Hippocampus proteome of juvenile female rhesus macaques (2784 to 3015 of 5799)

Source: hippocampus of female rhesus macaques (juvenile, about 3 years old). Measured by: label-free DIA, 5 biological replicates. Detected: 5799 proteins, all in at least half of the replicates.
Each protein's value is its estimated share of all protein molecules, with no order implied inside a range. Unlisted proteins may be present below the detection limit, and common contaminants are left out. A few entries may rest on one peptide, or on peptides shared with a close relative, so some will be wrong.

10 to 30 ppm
- A0A0H4LDQ5 (Immunglobulin light chain variable region)
- A0A1D5Q2H6
- A0A1D5Q3N7
- A0A1D5Q622
- A0A1D5Q629
- A0A1D5Q742
- A0A1D5Q7X4
- A0A1D5Q851
- A0A1D5QA16
- A0A1D5QA53
- A0A1D5QAX0
- A0A1D5QB71
- A0A1D5QCR4
- A0A1D5QF89
- A0A1D5QFL2
- A0A1D5QJQ3
- A0A1D5QQ74
- A0A1D5QR60
- A0A1D5QRD4
- A0A1D5QSQ9
- A0A1D5QWA3
- A0A1D5QWJ8
- A0A1D5QZ96
- A0A1D5R143
- A0A1D5R9B5
- A0A1D5R9R3
- A0A1D5RHK8
- A0A1D5RII2
- ABHD6 (Monoacylglycerol lipase ABHD6) [F7HIR3]
- ACAP2 (Arf-GAP with coiled-coil, ANK repeat and PH domain-containing protein) [A0A1D5QU57]
- ADA (Adenosine deaminase) [F7AJ20]
- AHNAK (AHNAK nucleoprotein) [F6S2X3]
- AJAP1 (Adherens junction-associated protein 1) [F7ERB1]
- AKT3 (non-specific serine/threonine protein kinase) [F6R8M1]
- ALDH3A2 (Aldehyde dehydrogenase) [F7C1B5]
- ALG5 (Dolichyl-phosphate beta-glucosyltransferase) [A0A1D5RAZ9]
- ANK2 (Ankyrin 2) [A0A1D5QNP6]
- AP3S1 (AP-3 complex subunit sigma-1) [F6QF98]
- ARFGAP2 (ADP-ribosylation factor GTPase-activating protein 2) [A0A1D5Q9W7]
- ARFGEF2 (ADP ribosylation factor guanine nucleotide exchange factor 2) [F7AUW7]
- ARHGAP21 (Rho GTPase-activating protein 21) [A0A1D5RL14]
- ARHGEF4 (Rho guanine nucleotide exchange factor 4 isoform a) [H9EX41]
- ARIH1 (E3 ubiquitin-protein ligase ARIH1) [H9FAM0]
- ATE1 (Arginyl-tRNA--protein transferase 1) [F7E865]
- ATG7 (Ubiquitin-like modifier-activating enzyme ATG7) [F7ESQ7]
- ATP8A2 (Phospholipid-transporting ATPase) [F6WJQ7]
- BABAM1 (BRISC and BRCA1-A complex member 1) [F6SMG8]
- BCLAF1 (BCL2 associated transcription factor 1) [F6S8W4]
- C12orf23 (Transmembrane protein 263) [F6WHZ2]
- C12orf53 (PILR alpha associated neural protein) [F6PRP7]
- C2orf55 (Uncharacterized protein C2orf55) [H9EYH9]
- CA14 (carbonic anhydrase) [F7FDL0]
- CAMKK2 (calcium/calmodulin-dependent protein kinase) [A0A1D5QDC1]
- CAPS (Calcyphosin) [F7HI93]
- CAV1 (Caveolin-1) [F7C1V2]
- CCM2 (CCM2 scaffold protein) [A0A1D5Q4X9]
- CLCN3 (Chloride channel protein) [A0A1D5Q4G1]
- CNR1 (Cannabinoid receptor 1) [G7MPW5]
- CNTNAP5 (Contactin associated protein family member 5) [F7AYT0]
- COMMD3 (COMM domain-containing protein 3) [F6TEQ3]
- COX19 (Cytochrome c oxidase assembly protein COX19) [F7EQM3]
- CPSF6 (Cleavage and polyadenylation specificity factor subunit 6) [A0A1D5R0C8]
- CPT1A (Carnitine O-palmitoyltransferase 1, liver isoform) [F7GJ40]
- CRTAC1 (Cartilage acidic protein 1) [A0A1D5R323]
- CSNK1G3 (non-specific serine/threonine protein kinase) [F7H415]
- DAAM1 (Disheveled-associated activator of morphogenesis 1) [F7GYF1]
- DDHD2 (DDHD domain containing 2) [G7MZ47]
- DES (Desmin) [F7ERR2]
- DHDH (Trans-1,2-dihydrobenzene-1,2-diol dehydrogenase) [H9EXM3]
- DNAJA4 (DnaJ heat shock protein family (Hsp40) member A4) [F7DDU9]
- DPM1 (Dolichol-phosphate mannosyltransferase subunit 1) [F7H498]
- DUSP23 (Dual specificity protein phosphatase 23) [F7HEX0]
- DYM (Dymeclin) [F7CL08]
- EDF1 (Endothelial differentiation-related factor 1) [F7DDM7]
- EEF1AKMT1 (EEF1A lysine methyltransferase 1) [G7NJQ2]
- EGK_00988 (Tissue factor) [G7MI38]
- EGK_02313 (Double-stranded RNA-binding protein Staufen homolog 1) [G7N4K9]
- EGK_04008 (CCHC-type domain-containing protein) [G7N7U7]
- EGK_04091 (UHRF1-binding protein 1-like protein) [G7N583]
- EGK_06136 (Diacylglycerol lipase-alpha) [G7ND10]
- EGK_06982 (NLR family member X1) [G7NCK0]
- EGK_07156 (UDP-N-acetylhexosamine pyrophosphorylase-like protein 1) [G7NEV0]
- EGK_12449 (DnaJ homolog subfamily A member 3, mitochondrial) [G7NPI8]
- EGK_12556 (GP-PDE domain-containing protein) [F6XJZ4]
- EGK_13528 (TSC22 domain family protein 4) [G7MNU6]
- EGK_14775 ((3R)-3-hydroxyacyl-CoA dehydrogenase) [G7MRP4]
- EGK_18537 (Cholesterol 24-hydroxylase) [G7MW50]
- EHD2 (EH domain containing 2) [G7NNN2]
- EIF2B1 (Translation initiation factor eIF2B subunit alpha) [H9ETU6]
- EIF2B3 (Translation initiation factor eIF2B subunit gamma) [F7GGU0]
- EML3 (Echinoderm microtubule-associated protein-like 3) [H9FSH0]
- EPM2A (EPM2A glucan phosphatase, laforin) [A0A1D5QSJ5]
- EVL (Ena/VASP-like protein) [A0A1D5QC92]
- F6T7J4
- F6TW09
- F6UMF0
- F6VTE1
- F6W1Y8
- F6ZD52
- F7AGC5
- F7BZB2
- F7CKN8
- F7DT48
- F7END8
- F7FFN3
- F7FG46 (Thioredoxin domain-containing protein 12)
- F7FKY6
- F7FQQ0
- F7GV12
- F7H239
- F7H6A0
- F7H813
- F7HMG3
- F7HPF0
- F7HSJ3
- FAM114A2 (Protein FAM114A2) [H9EVR8]
- FAM171A1 (Family with sequence similarity 171 member A1) [F6QFN7]
- FAM171A2 (Family with sequence similarity 171 member A2) [A0A1D5QCN3]
- FAM171B (Family with sequence similarity 171 member B) [F7D3A4]
- FECH (Ferrochelatase) [A0A1D5R8B8]
- G7N9A1
- GAA (Lysosomal alpha-glucosidase) [H9EXA2]
- GCDH (Glutaryl-CoA dehydrogenase, mitochondrial) [F7F1J7]
- GFPT1 (Glutamine--fructose-6-phosphate aminotransferase [isomerizing] 1) [F6TDC4]
- GGT1 (Gamma-glutamyltransferase 1) [H9H2T4]
- GID8 (GID complex subunit 8 homolog) [F6U494]
- GMPPB (Mannose-1-phosphate guanylyltransferase catalytic subunit beta) [F7GRE3]
- GNPDA2 (Glucosamine-6-phosphate isomerase) [H9ENJ8]
- GRPEL1 (GrpE protein homolog) [F6PNE3]
- H1-10 (H1.10 linker histone) [F6Z1X9]
- H9ET67
- H9FPV3
- HIP1R (Huntingtin-interacting protein 1-related protein) [F6VW84]
- HMGCL (Hydroxymethylglutaryl-CoA lyase, mitochondrial) [H9Z8B6]
- HOMER3 (Homer protein homolog 3) [F7FF07]
- HSD17B6 (17-beta-hydroxysteroid dehydrogenase type 6) [F7A368]
- HSPBP1 (Hsp70-binding protein 1) [F7H7X0]
- I2CUM6
- ICA1 (Islet cell autoantigen 1) [F7GQ13]
- ITPK1 (Inositol-tetrakisphosphate 1-kinase) [H9FU36]
- JAM3 (Junctional adhesion molecule C) [A0A1D5RED4]
- KIAA1549L (KIAA1549 like) [A0A1D5R4P3]
- LAMTOR5 (Ragulator complex protein LAMTOR5) [F6V595]
- LIMCH1 (LIM and calponin homology domains-containing protein 1 isoform a) [I2CTG1]
- LOC711104 (RNA-binding protein Luc7-like) [F7H3U6]
- LOC717946 (U8 snoRNA-decapping enzyme) [F6RQ47]
- LPCAT4 (Lysophospholipid acyltransferase LPCAT4) [H9FH82]
- MAIP1 (Matrix AAA peptidase interacting protein 1) [G7N8L6]
- MAP7 (Microtubule associated protein 7) [A0A1D5RIN0]
- MARK1 (Serine/threonine-protein kinase MARK1) [H9EUI1]
- MARK4 (MAP/microtubule affinity-regulating kinase 4) [F6ZYA3]
- MICAL3 (F-actin monooxygenase) [A0A1D5Q5P4]
- MIOS (GATOR2 complex protein MIOS) [A0A1D5QIT7]
- MLEC (Malectin) [F7HJM2]
- MLYCD (Malonyl-CoA decarboxylase, mitochondrial) [F7A0H2]
- MPDU1 (Mannose-P-dolichol utilization defect 1 protein) [F6ZDI5]
- MRPL17 (Large ribosomal subunit protein bL17m) [G7NE03]
- MRPS11 (Small ribosomal subunit protein uS11m) [F7GG48]
- MRPS23 (Small ribosomal subunit protein mS23) [F7FWQ8]
- MSI2 (Musashi RNA binding protein 2) [F6WWK2]
- MTMR9 (Myotubularin-related protein 9) [G7N0I0]
- MVD (Diphosphomevalonate decarboxylase) [F7D4H8]
- MYO6 (Unconventional myosin-VI) [A7XBL5]
- NDUFA3 (NADH dehydrogenase [ubiquinone] 1 alpha subcomplex subunit 3) [I2CU29]
- NDUFB6 (NADH dehydrogenase [ubiquinone] 1 beta subcomplex subunit 6) [A0A1D5QZD6]
- NECAB1 (N-terminal EF-hand calcium-binding protein 1) [F7AAL1]
- NFS1 (Cysteine desulfurase) [F7CHF9]
- NPLOC4 (Nuclear protein localization protein 4 homolog) [A0A1D5R7R2]
- NPM1 (Nucleophosmin) [F7AWJ2]
- NRBP1 (Nuclear receptor-binding protein) [F7BYX4]
- NTRK3 (NT-3 growth factor receptor isoform c) [F7D0C9]
- NUBP2 (NUBP iron-sulfur cluster assembly factor 2, cytosolic) [A0A1D5RG49]
- NUDT9 (ADP-ribose pyrophosphatase, mitochondrial) [G7MTD1]
- NUP210 (Nuclear pore membrane glycoprotein 210) [H9YVA8]
- OGN (Mimecan) [F6TE11]
- OTUD6B (ubiquitinyl hydrolase 1) [H9FVN8]
- PDE4D (Phosphodiesterase) [F7GZT2]
- PDLIM5 (PDZ and LIM domain 5) [A0A1D5R093]
- PHAF1 (Phagosome assembly factor 1) [F7EFR6]
- PITPNC1 (Cytoplasmic phosphatidylinositol transfer protein 1) [H9FST2]
- PKIA (cAMP-dependent protein kinase inhibitor) [F6Y6J6]
- PNPT1 (Polyribonucleotide nucleotidyltransferase 1, mitochondrial) [H9G191]
- PRC1 (Vacuolar protein sorting-associated protein 33B) [G7MVZ5]
- PRPF8 (Pre-mRNA-processing-splicing factor 8) [G7NHM1]
- PTK2 (Focal adhesion kinase 1) [A0A1D5Q106]
- RABEP1 (Rab GTPase-binding effector protein 1) [A0A1D5Q3T1]
- RANGAP1 (Ran GTPase-activating protein 1) [F6XVQ7]
- RAP2C (Ras-related protein Rap-2) [F6VPD5]
- RASA1 (Ras GTPase-activating protein 1) [A0A1D5QSU8]
- RBM39 (RNA binding motif protein 39) [F6PLL2]
- RLTPR (Leucine-rich repeat-containing protein 16C) [H9FFB5]
- RTCA (RNA 3'-terminal phosphate cyclase) [F7HIB0]
- RTN4RL2 (Reticulon-4 receptor-like 2) [F7GD14]
- RUNDC3A (RUN domain-containing protein 3A) [F6RZ73]
- SAE1 (SUMO-activating enzyme subunit 1) [H9FND3]
- SBDS (Ribosome maturation protein SBDS) [G7MP28]
- SCARF2 (Kelch-like protein 22) [H9G0X4]
- SDCBP (Syndecan binding protein) [A0A1D5RHP0]
- SEMA4D (Semaphorin-4D) [F7FCM4]
- SEPSECS (O-phosphoseryl-tRNA(Sec) selenium transferase) [F7G5F9]
- SERPINB6 (Serpin B6) [A0A1D5QMN6]
- SEZ6L2 (Seizure related 6 homolog like 2) [A0A1D5QGI4]
- SF3A1 (Splicing factor 3A subunit 1) [F7GEU6]
- SKIC8 (Superkiller complex protein 8) [F7DDS1]
- SLC7A11 (Cystine/glutamate transporter) [F6WP35]
- SLITRK1 (SLIT and NTRK-like protein 1) [F6S8N3]
- SNPH (Syntaphilin) [F7F263]
- SRPRB (Signal recognition particle receptor subunit beta) [F7DHR2]
- SRRM2 (Serine/arginine repetitive matrix 2) [A0A1D5RIX1]
- SRSF11 (Serine and arginine rich splicing factor 11) [F6RMA5]
- ST8SIA3 (ST8 alpha-N-acetyl-neuraminide alpha-2,8-sialyltransferase 3) [F7GIS7]
- STK39 (non-specific serine/threonine protein kinase) [A0A1D5QYW9]
- STRIP1 (Striatin-interacting protein 1) [F7GRI9]
- STX6 (Syntaxin 6) [A0A1D5QLN2]
- SYNRG (Synergin gamma) [A0A1D5RGZ9]
- TACO1 (Translational activator of cytochrome c oxidase 1) [F7GT53]
- TCP11L1 (T-complex 11 (Mouse) like 1) [F6QCY5]
- TFB1M (rRNA adenine N(6)-methyltransferase) [F6VAH2]
- TIMM10B (Mitochondrial import inner membrane translocase subunit) [F7C8X4]
- TM9SF2 (Transmembrane 9 superfamily member) [G7NJJ2]
- TMEM167A (Protein kish) [F6UX17]
- TNPO3 (Transportin-3) [A0A1D5Q969]
- TOR1A (Torsin) [H9FQW3]
- TPRKB (EKC/KEOPS complex subunit TPRKB) [A0A1D5QZU1]
- TRIM9 (Tripartite motif-containing protein 5) [F7GMP2]
- TTC9C (Tetratricopeptide repeat protein 9C) [F7CM49]
- TTYH2 (Protein tweety homolog) [A0A1D5R9Q8]
- UCHL3 (Ubiquitin carboxyl-terminal hydrolase) [I0FMS4]
- VMP1 (Vacuole membrane protein 1) [H9G097]
- WASHC5 (WASH complex subunit 5) [H9G2L5]
- WDR91 (WD repeat-containing protein 91) [F7D8K6]
- ZFYVE21 (Zinc finger FYVE-type containing 21) [F6R5P6]